# Tetratricopeptide repeat protein 21B (Ttc21b) in Mus musculus

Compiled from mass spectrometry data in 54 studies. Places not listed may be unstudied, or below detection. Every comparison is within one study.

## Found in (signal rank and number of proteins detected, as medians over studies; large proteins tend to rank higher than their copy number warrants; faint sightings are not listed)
• round spermatids; rank 580 of 6100 (2 studies, 190 to 960)
• testis; rank 860 of 5500 (8 studies, middle half 470 to 2100)
• ML-1 cells; rank 1700 of 7100 (1 study)
• spermatogonia; rank 2000 of 7300 (1 study)
• spermatocytes; rank 2100 of 7000 (1 study)
• B16-F10 cells; rank 2400 of 7400 (1 study)
• cortical astrocytes; rank 2600 of 6500 (1 study)
• NIH-3T3 cells; rank 2600 of 6200 (2 studies, 900 to 4200)
• embryo head; rank 2900 of 7400 (1 study)
• intestine; rank 3300 of 8000 (1 study)
• NSC-34 cells; rank 3000 of 6300 (1 study)
• cortical GFP-negative cells; rank 2100 of 3200 (1 study)
• immortalized bone marrow-derived macrophages; rank 2600 of 4400 (1 study)
• liver; rank 3700 of 7500 (2 studies, 1700 to 5800)
• small cell lung cancer cells; rank 3400 of 5700 (1 study)
• N9 microglia; rank 3500 of 6300 (1 study)
• ovary; rank 4000 of 7900 (1 study)
• kidney; rank 4200 of 8200 (3 studies, 2800 to 5000)
• glomeruli; rank 4600 of 9700 (1 study)
• embryonic fibroblasts; rank 3800 of 6900 (6 studies, 2100 to 5400)
• podocytes; rank 4100 of 7400 (1 study)
• brain; rank 4600 of 8700 (2 studies, 3000 to 6200)
• primary myoblasts; rank 3900 of 6000 (1 study)
• CD8+ T cells; rank 4500 of 7700 (2 studies, 3600 to 5300)
• fibroblasts; rank 4700 of 7900 (1 study)
• anterior presomitic mesoderm; rank 4700 of 7500 (1 study)
• lung; rank 4900 of 7400 (2 studies, 4000 to 5800)
• posterior presomitic mesoderm; rank 4900 of 7400 (1 study)
• somites; rank 5000 of 7500 (1 study)
• thoracic aorta; rank 5200 of 7900 (1 study)
• pancreatic islets; rank 5600 of 8500 (2 studies, 5300 to 5800)
• cerebral cortex; rank 5800 of 8600 (1 study)
• striatum; rank 5900 of 8800 (1 study)
• primary neurons; rank 6200 of 9200 (1 study)

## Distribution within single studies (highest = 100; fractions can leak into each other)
• kidney 100, brain 90, liver 48

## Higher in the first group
• Compound 27 Elovl1 inhibitor (5 days) vs vehicle, in cytoplasmic fraction of bone marrow cells from INR leukemic mice co-cultured with bone marrow endothelial cells: 2-fold (n=3)
• 48 h of epiblast-like cell induction vs untreated, in mouse embryonic stem cells (E14TG2a) differentiated towards epiblast-like cells: quantified only in 48 h (n=4)
• 72 h of epiblast-like cell induction vs untreated, in mouse embryonic stem cells (E14TG2a) differentiated towards epiblast-like cells: quantified only in 72 h (n=4)
• 48 h vs 0 h, in mouse embryonic stem cell-derived gastruloids: 1.7-fold (n=3)
• 72 h vs 0 h, in mouse embryonic stem cell-derived gastruloids: 1.9-fold (n=3)
• 96 h vs 0 h, in mouse embryonic stem cell-derived gastruloids: 1.7-fold (n=3)
• 120 h vs 0 h, in mouse embryonic stem cell-derived gastruloids: 1.5-fold (n=3)
• ethanol vs untreated, in wild-type cells, in mouse kidney medullary (KM) cells: quantified only in WT EtOH (n=3)
• 10% vs 1% fetal calf serum (48 h), in mouse NIH 3T3 fibroblasts: 4.5-fold (n=3)
• early pachytene vs zygotene spermatocytes, in sorted male germ cells from mouse testis: 2.7-fold (n=3)

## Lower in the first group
• CYLD-deficient vs wild-type, day 4 of reprogramming, in mouse embryonic fibroblasts and early iPSC colonies during reprogramming with Yamanaka factors: 1.8-fold (n=3)
• BSO for 14 h vs untreated, in Txnrd1 knockout cells, in mouse Pfa1 cells: 5.7-fold (n=5)
• NHWD870 (4 mg/kg, 3 weeks) vs untreated, in testis of six-week-old male C57 mice: 1.5-fold (n=3)

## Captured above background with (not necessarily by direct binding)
• IFT140 pull-down vs GFP control pull-down, in wild-type embryos, in immunoprecipitates from E11.5 mouse embryos: 96-fold (n=6)

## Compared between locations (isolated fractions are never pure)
• liver vs brain, in Mus musculus: 1.9-fold lower (n=2)
• outer nuclear layer vs photoreceptor segments, in control mice, in Mus musculus: 3-fold lower (n=6)